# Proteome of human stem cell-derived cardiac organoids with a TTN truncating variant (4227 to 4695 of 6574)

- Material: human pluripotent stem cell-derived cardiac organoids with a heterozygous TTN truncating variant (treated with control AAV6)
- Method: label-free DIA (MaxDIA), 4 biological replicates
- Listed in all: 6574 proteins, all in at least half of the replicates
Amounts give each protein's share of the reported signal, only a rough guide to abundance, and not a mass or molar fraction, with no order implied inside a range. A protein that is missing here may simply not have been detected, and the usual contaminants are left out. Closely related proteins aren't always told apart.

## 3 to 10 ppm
- ABCD1 ATP-binding cassette sub-family D member 1
- ABHD18 Protein ABHD18
- ABHD4 (Lyso)-N-acylphosphatidylethanolamine lipase
- ACAP2 Arf-GAP with coiled-coil, ANK repeat and PH domain-containing protein 2
- ACOT11 Acyl-coenzyme A thioesterase 11
- ACSL4 Long-chain-fatty-acid--CoA ligase 4
- ADGRF5 Adhesion G protein-coupled receptor F5
- ADHFE1 Hydroxyacid-oxoacid transhydrogenase, mitochondrial
- ADISSP Adipose-secreted signaling protein
- AFG2B ATPase family gene 2 protein homolog B
- AGO1 Protein argonaute-1
- AGPAT1 1-acyl-sn-glycerol-3-phosphate acyltransferase alpha
- AGPAT4 1-acyl-sn-glycerol-3-phosphate acyltransferase delta
- AIDA Axin interactor, dorsalization-associated protein
- AK6 Adenylate kinase isoenzyme 6
- AKAP1 A-kinase anchor protein 1, mitochondrial
- AKAP8 A-kinase anchor protein 8
- AKT1S1 Proline-rich AKT1 substrate 1
- ALDH8A1 2-aminomuconic semialdehyde dehydrogenase
- ALG11 GDP-Man:Man(3)GlcNAc(2)-PP-Dol alpha-1,2-mannosyltransferase
- ALG9 Alpha-1,2-mannosyltransferase ALG9
- ALS2 Alsin
- ANAPC7 Anaphase-promoting complex subunit 7
- ANGPT1 Angiopoietin-1
- ANKHD1 Ankyrin repeat and KH domain-containing protein 1
- ANKRD63 Ankyrin repeat domain-containing protein 63
- ANKZF1 tRNA endonuclease ANKZF1
- AP1G2 AP-1 complex subunit gamma-like 2
- APBB1 Amyloid beta precursor protein binding family B member 1
- ARFGAP1 ADP-ribosylation factor GTPase-activating protein 1
- ARHGAP23 Rho GTPase-activating protein 23
- ARHGEF1 Rho guanine nucleotide exchange factor 1
- ARID4B AT-rich interactive domain-containing protein 4B
- ARL14EP ARL14 effector protein
- ARMC6 Armadillo repeat-containing protein 6
- ARR3 Arrestin-C
- ASCC2 Activating signal cointegrator 1 complex subunit 2
- ATP1A3 Sodium/potassium-transporting ATPase subunit alpha-3
- ATP1B2 Sodium/potassium-transporting ATPase subunit beta-2
- ATP2C1 Calcium-transporting ATPase type 2C member 1
- ATP6AP2 Renin receptor
- ATP6V0A2 V-type proton ATPase 116 kDa subunit a 2
- ATP6V0D2 V-type proton ATPase subunit d 2
- ATRN Attractin
- B4GALNT3 Beta-1,4-N-acetylgalactosaminyltransferase 3
- BAIAP2 BAR/IMD domain-containing adapter protein 2
- BCAR1 Breast cancer anti-estrogen resistance protein 1
- BCKDK Branched-chain alpha-ketoacid dehydrogenase kinase
- BET1 BET1 homolog
- BPGM Bisphosphoglycerate mutase
- C11orf68 UPF0696 protein C11orf68
- C3orf38 Uncharacterized protein C3orf38
- C5orf22 UPF0489 protein C5orf22
- CAB39L Calcium-binding protein 39-like
- CAMK2G Calcium/calmodulin-dependent protein kinase type II subunit gamma
- CARD19 Caspase recruitment domain-containing protein 19
- CARMIL1 F-actin-uncapping protein LRRC16A
- CARS2 Probable cysteine--tRNA ligase, mitochondrial
- CASTOR2 Cytosolic arginine sensor for mTORC1 subunit 2
- CASZ1 Zinc finger protein castor homolog 1
- CAVIN2 Caveolae-associated protein 2
- CBR4 3-oxoacyl-[acyl-carrier-protein] reductase
- CCDC9B Coiled-coil domain-containing protein 9B
- CCNK Cyclin-K
- CD58 Lymphocyte function-associated antigen 3
- CD9 CD9 antigen
- CDC45 Cell division control protein 45 homolog
- CDK14/CDK15 Cyclin-dependent kinase 14
- CDK2 Cyclin-dependent kinase 2
- CDK9 Cyclin-dependent kinase 9
- CDKN2A Cyclin-dependent kinase inhibitor 2A
- CEFIP Cardiac-enriched FHL2-interacting protein
- CEMIP2 Cell surface hyaluronidase CEMIP2
- CEP135 Centrosomal protein of 135 kDa
- CEP170 Centrosomal protein of 170 kDa
- CFAP298 Cilia- and flagella-associated protein 298
- CFDP1 Craniofacial development protein 1
- CHCHD1 Small ribosomal subunit protein mS37
- CHD8 Chromodomain-helicase-DNA-binding protein 8
- CHKB Choline/ethanolamine kinase
- CHMP2B Charged multivesicular body protein 2b
- CHN1 N-chimaerin
- CIAO2A Cytosolic iron-sulfur assembly component 2A
- CLN5 Bis(monoacylglycero)phosphate synthase CLN5
- CMC2 COX assembly mitochondrial protein 2 homolog
- CNOT2 CCR4-NOT transcription complex subunit 2
- CNOT9 CCR4-NOT transcription complex subunit 9
- CNTN1 Contactin-1
- CNTNAP1 Contactin-associated protein 1
- COG3 Conserved oligomeric Golgi complex subunit 3
- COG8 Conserved oligomeric Golgi complex subunit 8
- COIL Coilin
- COL16A1 Collagen alpha-1(XVI) chain
- COL22A1 Collagen alpha-1(XXII) chain
- COMMD9 COMM domain-containing protein 9
- COQ10A Coenzyme Q-binding protein COQ10 homolog A, mitochondrial
- COQ3 Ubiquinone biosynthesis O-methyltransferase, mitochondrial
- COQ7 NADPH-dependent 3-demethoxyubiquinone 3-hydroxylase, mitochondrial
- CPSF4 Cleavage and polyadenylation specificity factor subunit 4
- CRBN Protein cereblon
- CRELD2 Protein disulfide isomerase CRELD2
- CST6 Cystatin-M
- CWC15 Spliceosome-associated protein CWC15 homolog
- CYTH3 Cytohesin-3
- DCAF1 DDB1- and CUL4-associated factor 1
- DCAF8 DDB1- and CUL4-associated factor 8
- DCTN6 Dynactin subunit 6
- DDI2 Protein DDI1 homolog 2
- DDX20 Probable ATP-dependent RNA helicase DDX20
- DDX27 Probable ATP-dependent RNA helicase DDX27
- DENND5B DENN domain-containing protein 5B
- DGUOK Deoxyguanosine kinase, mitochondrial
- DHX8 ATP-dependent RNA helicase DHX8
- DICER1 Endoribonuclease Dicer
- DIDO1 Death-inducer obliterator 1
- DKK3 Dickkopf-related protein 3
- DMAP1 DNA methyltransferase 1-associated protein 1
- DNAH5 Dynein axonemal heavy chain 5
- DNMT3A DNA (cytosine-5)-methyltransferase 3A
- DPF3 Zinc finger protein DPF3
- DPP4 Dipeptidyl peptidase 4
- DPP8 Dipeptidyl peptidase 8
- DPYSL5 Dihydropyrimidinase-related protein 5
- DVL3 Segment polarity protein dishevelled homolog DVL-3
- ECSIT Evolutionarily conserved signaling intermediate in Toll pathway, mitochondrial
- EHHADH Peroxisomal bifunctional enzyme
- EIF2AK4 eIF-2-alpha kinase GCN2
- EIPR1 EARP and GARP complex-interacting protein 1
- ENSA Alpha-endosulfine
- ENTPD6 Ectonucleoside triphosphate diphosphohydrolase 6
- EOGT EGF domain-specific O-linked N-acetylglucosamine transferase
- EPB41L1 Band 4.1-like protein 1
- EPHA4 Ephrin type-A receptor 4
- EPHA7 Ephrin type-A receptor 7
- EPHX1 Epoxide hydrolase 1
- EPN3 Epsin-3
- ERBB4 Receptor tyrosine-protein kinase erbB-4
- ERI3 ERI1 exoribonuclease 3
- EXOSC8 Exosome complex component RRP43
- F13A1 Coagulation factor XIII A chain
- FAM114A2 Protein FAM114A2
- FAM118B Protein FAM118B
- FAM120B Constitutive coactivator of peroxisome proliferator-activated receptor gamma
- FAM168A Protein FAM168A
- FAM169A Soluble lamin-associated protein of 75 kDa
- FAU Ubiquitin-like FUBI-ribosomal protein eS30 fusion protein
- FBXO38 F-box only protein 38
- FGF2 Fibroblast growth factor 2
- FHL3 Four and a half LIM domains protein 3
- FIBP Acidic fibroblast growth factor intracellular-binding protein
- FKBP14 Peptidyl-prolyl cis-trans isomerase FKBP14
- FKBP7 Peptidyl-prolyl cis-trans isomerase FKBP7
- FNDC3B Fibronectin type III domain-containing protein 3B
- FPGT Fucose-1-phosphate guanylyltransferase
- FRY Protein furry homolog
- FUT11 GDP-fucose protein O-fucosyltransferase 4
- FXN Frataxin, mitochondrial
- GABPA GA-binding protein alpha chain
- GAS6 Growth arrest-specific protein 6
- GATA4 Transcription factor GATA-4
- GGA2 ADP-ribosylation factor-binding protein GGA2
- GID8 Glucose-induced degradation protein 8 homolog
- GLUL Glutamine synthetase
- GMPR2 GMP reductase 2
- GOLGA4 Golgin subfamily A member 4
- GPC2 Glypican-2
- GPHN Gephyrin
- GPKOW G-patch domain and KOW motifs-containing protein
- GPR89A/GPR89B Golgi pH regulator A
- GRAMD4 GRAM domain-containing protein 4
- GREM1/GREM2 Gremlin-1
- GSDMA Gasdermin-A
- HACD1 Very-long-chain (3R)-3-hydroxyacyl-CoA dehydratase 1
- HAL Histidine ammonia-lyase
- HARS2 Histidine--tRNA ligase, mitochondrial
- HDDC2 5'-deoxynucleotidase HDDC2
- HECTD3 E3 ubiquitin-protein ligase HECTD3
- HEMK2 Methyltransferase HEMK2
- HIF1AN Hypoxia-inducible factor 1-alpha inhibitor
- HIP1R Huntingtin-interacting protein 1-related protein
- HMBS Porphobilinogen deaminase
- HMG20A High mobility group protein 20A
- HNMT Histamine N-methyltransferase
- HOOK3 Protein Hook homolog 3
- HSD17B7 3-keto-steroid reductase/17-beta-hydroxysteroid dehydrogenase 7
- HYPK Huntingtin-interacting protein K
- IDUA Alpha-L-iduronidase
- IFITM1/IFITM2/IFITM3 Interferon-induced transmembrane protein 1
- IGF2 Insulin-like growth factor 2
- IKBKB Inhibitor of nuclear factor kappa-B kinase subunit beta
- INA Alpha-internexin
- INF2 Inverted formin-2
- INSR Insulin receptor
- INTS13 Integrator complex subunit 13
- INTS14 Integrator complex subunit 14
- INTS9 Integrator complex subunit 9
- IRF2BP2 Interferon regulatory factor 2-binding protein 2
- ISCA1 Iron-sulfur cluster assembly 1 homolog, mitochondrial
- JCHAIN Immunoglobulin J chain
- KDM2A Lysine-specific demethylase 2A
- KDSR 3-ketodihydrosphingosine reductase
- KIAA1217 Sickle tail protein homolog
- KIF13B Kinesin-like protein KIF13B
- KLHL21 Kelch-like protein 21
- KREMEN2 Kremen protein 2
- KYAT1 Kynurenine--oxoglutarate transaminase 1
- L3HYPDH Trans-3-hydroxy-L-proline dehydratase
- LACTB2 Endoribonuclease LACTB2
- LCN2 Neutrophil gelatinase-associated lipocalin
- LENG8 Leukocyte receptor cluster member 8
- LEO1 RNA polymerase-associated protein LEO1
- LGALS8 Galectin-8
- LIMA1 LIM domain and actin-binding protein 1
- LIMD1 LIM domain-containing protein 1
- LPCAT4 Lysophospholipid acyltransferase LPCAT4
- LRATD2 Protein LRATD2
- LYRM1 LYR motif-containing protein 1
- LYZ Lysozyme C
- MAEA E3 ubiquitin-protein transferase MAEA
- MAK16 Protein MAK16 homolog
- MALT1 Mucosa-associated lymphoid tissue lymphoma translocation protein 1
- MAN2C1 Alpha-mannosidase 2C1
- MAP2K6 Dual specificity mitogen-activated protein kinase kinase 6
- MAP4K5 Mitogen-activated protein kinase kinase kinase kinase 5
- MAPDA N6-Methyl-AMP deaminase
- MARCKSL1 MARCKS-related protein
- MBOAT7 Membrane-bound acylglycerophosphatidylinositol O-acyltransferase MBOAT7
- MED20 Mediator of RNA polymerase II transcription subunit 20
- MED29 Mediator of RNA polymerase II transcription subunit 29
- MEN1 Menin
- METTL3 N(6)-adenosine-methyltransferase catalytic subunit METTL3
- MFF Mitochondrial fission factor
- MGA MAX gene-associated protein
- MICAL2 [F-actin]-monooxygenase MICAL2
- MICALL1 MICAL-like protein 1
- MLST8 Target of rapamycin complex subunit LST8
- MMAA Methylmalonic aciduria type A protein, mitochondrial
- MOCS3 Adenylyltransferase and sulfurtransferase MOCS3
- MPZL1 Myelin protein zero-like protein 1
- MRFAP1/MRFAP1L1 MORF4 family-associated protein 1
- MRGBP MRG/MORF4L-binding protein
- MRPS34 Small ribosomal subunit protein mS34
- MT-ND1 NADH-ubiquinone oxidoreductase chain 1
- MTHFR Methylenetetrahydrofolate reductase (NADPH)
- MYH7B Myosin-7B
- MYOZ1 Myozenin-1
- MYPN Myopalladin
- NAA30 N-alpha-acetyltransferase 30
- NAA35 N-alpha-acetyltransferase 35, NatC auxiliary subunit
- NABP2 SOSS complex subunit B1
- NACC2 Nucleus accumbens-associated protein 2
- NCBP3 Nuclear cap-binding protein subunit 3
- NDRG1 Protein NDRG1
- NDUFB2 NADH dehydrogenase [ubiquinone] 1 beta subcomplex subunit 2, mitochondrial
- NELFA Negative elongation factor A
- NFIB Nuclear factor 1 B-type
- NHLRC3 NHL repeat-containing protein 3
- NLRP2 NACHT, LRR and PYD domains-containing protein 2
- NNMT Nicotinamide N-methyltransferase
- NOC3L Nucleolar complex protein 3 homolog
- NOL11 Nucleolar protein 11
- NRF1 Nuclear respiratory factor 1
- NT5DC1 5'-nucleotidase domain-containing protein 1
- NUB1 NEDD8 ultimate buster 1
- NUDT1 Oxidized purine nucleoside triphosphate hydrolase
- NUP88 Nuclear pore complex protein Nup88
- OCRL Inositol polyphosphate 5-phosphatase OCRL
- OGFOD1 Prolyl 3-hydroxylase OGFOD1
- OSTM1 Osteopetrosis-associated transmembrane protein 1
- OTUD4 OTU domain-containing protein 4
- OVCA2 Esterase OVCA2
- PAIP2 Polyadenylate-binding protein-interacting protein 2
- PAK1IP1 p21-activated protein kinase-interacting protein 1
- PALS1 Protein PALS1
- PAPPA Pappalysin-1
- PAPSS2 Bifunctional 3'-phosphoadenosine 5'-phosphosulfate synthase 2
- PARD6B Partitioning defective 6 homolog beta
- PARS2 Probable proline--tRNA ligase, mitochondrial
- PBK Lymphokine-activated killer T-cell-originated protein kinase
- PCDHB2 Protocadherin beta-2
- PCDHGB6 Protocadherin gamma-B6
- PDK3 [Pyruvate dehydrogenase (acetyl-transferring)] kinase isozyme 3, mitochondrial
- PDRG1 p53 and DNA damage-regulated protein 1
- PEX19 Peroxisomal biogenesis factor 19
- PGPEP1 Pyroglutamyl-peptidase 1
- PHF20L1 PHD finger protein 20-like protein 1
- PHKG2 Phosphorylase b kinase gamma catalytic chain, liver/testis isoform
- PIK3R1 Phosphatidylinositol 3-kinase regulatory subunit alpha
- PLA2G4D Cytosolic phospholipase A2 delta
- PLA2G4E Cytosolic phospholipase A2 epsilon
- POF1B Protein POF1B
- POLR2I DNA-directed RNA polymerase II subunit RPB9
- POLR3B DNA-directed RNA polymerase III subunit RPC2
- POMP Proteasome maturation protein
- POU2F1/POU2F3 POU domain, class 2, transcription factor 1
- PPIL2 RING-type E3 ubiquitin-protein ligase PPIL2
- PPP1R18 Phostensin
- PPP2R2D Serine/threonine-protein phosphatase 2A 55 kDa regulatory subunit B delta isoform
- PPP2R5C Serine/threonine-protein phosphatase 2A 56 kDa regulatory subunit gamma isoform
- PPP3CB Serine/threonine-protein phosphatase 2B catalytic subunit beta isoform
- PRAF2 PRA1 family protein 2
- PRPF38B Pre-mRNA-splicing factor 38B
- PRRC2A Protein PRRC2A
- PSME4 Proteasome activator complex subunit 4
- PSPH Phosphoserine phosphatase
- PTDSS1 Phosphatidylserine synthase 1
- PTPRF Receptor-type tyrosine-protein phosphatase F
- PUM3 Pumilio homolog 3
- PWP1 Periodic tryptophan protein 1 homolog
- QSOX1 Sulfhydryl oxidase 1
- QTRT1 Queuine tRNA-ribosyltransferase catalytic subunit 1
- RAB27A Ras-related protein Rab-27A
- RAB6B Ras-related protein Rab-6B
- RABGAP1L Rab GTPase-activating protein 1-like
- RABL2B/RABL2A Rab-like protein 2B
- RADIL Ras-associating and dilute domain-containing protein
- RANGRF Ran guanine nucleotide release factor
- RBM15 RNA-binding protein 15
- RCBTB1 RCC1 and BTB domain-containing protein 1
- REPS1 RalBP1-associated Eps domain-containing protein 1
- RETREG3 Reticulophagy regulator 3
- REXO4 RNA exonuclease 4
- RGPD3 RanBP2-like and GRIP domain-containing protein 3
- RIOX2 Ribosomal oxygenase 2
- RNF123 E3 ubiquitin-protein ligase RNF123
- RNF181 E3 ubiquitin-protein ligase RNF181
- RNF213 E3 ubiquitin-protein ligase RNF213
- RP2 Protein XRP2
- RPS6KB2 Ribosomal protein S6 kinase beta-2
- RTN1 Reticulon-1
- RUFY1 RUN and FYVE domain-containing protein 1
- RUFY3 Protein RUFY3
- RYBP RING1 and YY1-binding protein
- S100A14 Protein S100-A14
- SAMD4B Protein Smaug homolog 2
- SCO2 Protein SCO2 homolog, mitochondrial
- SDC2 Syndecan-2
- SDHC Succinate dehydrogenase cytochrome b560 subunit, mitochondrial
- SEC62 Translocation protein SEC62
- SELENOT Thioredoxin reductase-like selenoprotein T
- SEMA3A Semaphorin-3A
- SERPINB5 Serpin B5
- SESN2 Sestrin-2
- SETMAR Histone-lysine N-methyltransferase SETMAR
- SGTB Small glutamine-rich tetratricopeptide repeat-containing protein beta
- SH3BP5L SH3 domain-binding protein 5-like
- SHC1 SHC-transforming protein 1
- SHMT1 Serine hydroxymethyltransferase, cytosolic
- SIAE Sialate O-acetylesterase
- SIK3 Serine/threonine-protein kinase SIK3
- SIKE1 Suppressor of IKBKE 1
- SIPA1L1 Signal-induced proliferation-associated 1-like protein 1
- SIRT2 NAD-dependent protein deacetylase sirtuin-2
- SLC12A6 Solute carrier family 12 member 6
- SLC12A9 Solute carrier family 12 member 9
- SLC25A15 Mitochondrial ornithine transporter 1
- SLC25A23/SLC25A25 Mitochondrial adenyl nucleotide antiporter SLC25A23
- SLC25A40 Mitochondrial glutathione transporter SLC25A40
- SMAD4 Mothers against decapentaplegic homolog 4
- SMAD5/SMAD1 Mothers against decapentaplegic homolog 5
- SMG1 Serine/threonine-protein kinase SMG1
- SMG5 Nonsense-mediated mRNA decay factor SMG5
- SMG6 Telomerase-binding protein EST1A
- SNAPIN SNARE-associated protein Snapin
- SNTB2 Beta-2-syntrophin
- SNX17 Sorting nexin-17
- SPATA20 Spermatogenesis-associated protein 20
- SPATS2L SPATS2-like protein
- SPC24 Kinetochore protein Spc24
- SPC25 Kinetochore protein Spc25
- SPECC1L Cytospin-A
- SPEN Msx2-interacting protein
- SPON1 Spondin-1
- SREK1 Splicing regulatory glutamine/lysine-rich protein 1
- SS18L1 Calcium-responsive transactivator
- STAG1 Cohesin subunit SA-1
- STON1 Stonin-1
- STRBP Spermatid perinuclear RNA-binding protein
- STRIP2 Striatin-interacting protein 2
- STX16 Syntaxin-16
- STX5 Syntaxin-5
- STXBP1 Syntaxin-binding protein 1
- SUDS3 Sin3 histone deacetylase corepressor complex component SDS3
- SULT2B1 Sulfotransferase 2B1
- SWAP70 Switch-associated protein 70
- SYAP1 Synapse-associated protein 1
- TAF5 Transcription initiation factor TFIID subunit 5
- TAF7 Transcription initiation factor TFIID subunit 7
- TBC1D24 TBC1 domain family member 24
- TBP/TBPL2 TATA-box-binding protein
- TCEAL6/TCEAL3/TCEAL5 Transcription elongation factor A protein-like 6
- TDRKH Tudor and KH domain-containing protein
- TELO2 Telomere length regulation protein TEL2 homolog
- TEP1 Telomerase protein component 1
- TESC Calcineurin B homologous protein 3
- TGOLN2 Trans-Golgi network integral membrane protein 2
- THEM6 Protein THEM6
- THG1L Probable tRNA(His) guanylyltransferase
- THOC3 THO complex subunit 3
- THUMPD3 tRNA (guanine(6)-N(2))-methyltransferase THUMP3
- TIMM10B Mitochondrial import inner membrane translocase subunit Tim10 B
- TIMM8B Mitochondrial import inner membrane translocase subunit Tim8 B
- TK1 Thymidine kinase, cytosolic
- TKFC Triokinase/FMN cyclase
- TLK2 Serine/threonine-protein kinase tousled-like 2
- TM7SF2 Delta(14)-sterol reductase TM7SF2
- TMEM131 Transmembrane protein 131
- TMEM214 Transmembrane protein 214
- TMEM263 Transmembrane protein 263
- TMOD3 Tropomodulin-3
- TMT1A Thiol S-methyltransferase TMT1A
- TMX2 Thioredoxin-related transmembrane protein 2
- TOE1 Target of EGR1 protein 1
- TP53BP2 Apoptosis-stimulating of p53 protein 2
- TPPP Tubulin polymerization-promoting protein
- TRAPPC1 Trafficking protein particle complex subunit 1
- TRAPPC12 Trafficking protein particle complex subunit 12
- TRAPPC13 Trafficking protein particle complex subunit 13
- TRIM23 E3 ubiquitin-protein ligase TRIM23
- TRIM25 E3 ubiquitin/ISG15 ligase TRIM25
- TRIM56 E3 ubiquitin-protein ligase TRIM56
- TRMT1 tRNA (guanine(26)-N(2))-dimethyltransferase
- TRMT2B tRNA (uracil-5-)-methyltransferase homolog B
- TRMT6 tRNA (adenine(58)-N(1))-methyltransferase non-catalytic subunit TRM6
- TSPAN13 Tetraspanin-13
- TSPAN18 Tetraspanin-18
- TSPAN9 Tetraspanin-9
- TTC21B Tetratricopeptide repeat protein 21B
- TTC7B Tetratricopeptide repeat protein 7B
- TUT7 Terminal uridylyltransferase 7
- TXNDC15 Thioredoxin domain-containing protein 15
- UBAC1 Ubiquitin-associated domain-containing protein 1
- UBE2G1 Ubiquitin-conjugating enzyme E2 G1
- UBE2G2 Ubiquitin-conjugating enzyme E2 G2
- UBE2R2 Ubiquitin-conjugating enzyme E2 R2
- UBL7 Ubiquitin-like protein 7
- UBP1 Upstream-binding protein 1
- UBXN7 UBX domain-containing protein 7
- UCKL1 Uridine-cytidine kinase-like 1
- VANGL2 Vang-like protein 2
- VKORC1L1 Vitamin K epoxide reductase complex subunit 1-like protein 1
- VMA21 Vacuolar ATPase assembly integral membrane protein VMA21
- VPS37A Vacuolar protein sorting-associated protein 37A
- VPS39 Vam6/Vps39-like protein
- VPS41 Vacuolar protein sorting-associated protein 41 homolog
- VSNL1 Visinin-like protein 1
- WAC WW domain-containing adapter protein with coiled-coil
- WDR36 WD repeat-containing protein 36
- WDR6 tRNA (34-2'-O)-methyltransferase regulator WDR6
- WDR70 WD repeat-containing protein 70
- WDR81 WD repeat-containing protein 81
- WDR83 WD repeat domain-containing protein 83
- WEE1 Wee1-like protein kinase
- WIPF2 WAS/WASL-interacting protein family member 2
- WIPI2 WD repeat domain phosphoinositide-interacting protein 2
- WLS Protein wntless homolog
- WNT5A Protein Wnt-5a
- XXYLT1 Xyloside xylosyltransferase 1
- YIPF3 Protein YIPF3
- YOD1 Ubiquitin thioesterase OTU1
- ZC3H11A Zinc finger CCCH domain-containing protein 11A
- ZC3HC1 Zinc finger C3HC-type protein 1
- ZER1 Protein zer-1 homolog
- ZFAND5 AN1-type zinc finger protein 5
- ZFYVE16 Zinc finger FYVE domain-containing protein 16
- ZHX2 Zinc fingers and homeoboxes protein 2
- ZMYND8 MYND-type zinc finger-containing chromatin reader ZMYND8
- ZNF330 Zinc finger protein 330
- ZNF512 Zinc finger protein 512